## SPAC4G9.12, Probable gluconokinase, Schizosaccharomyces pombe

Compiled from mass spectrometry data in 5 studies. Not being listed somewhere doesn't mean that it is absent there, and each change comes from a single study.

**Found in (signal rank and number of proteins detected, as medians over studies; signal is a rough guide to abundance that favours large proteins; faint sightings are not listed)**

  cultured cells — rank 870 of 2400 (3 studies, 630 to 890)

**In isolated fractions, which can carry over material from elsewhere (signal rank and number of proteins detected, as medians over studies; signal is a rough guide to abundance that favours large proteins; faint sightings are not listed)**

  cultured cells, culture medium — rank 730 of 2800 (1 study)

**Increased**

  Schizosaccharomyces pombe whole-cell lysates; phosphate-free medium for 8 h vs before starvation: 1.6x
  Schizosaccharomyces pombe whole-cell lysates; phosphate-free medium for 12 h vs before starvation: 1.8x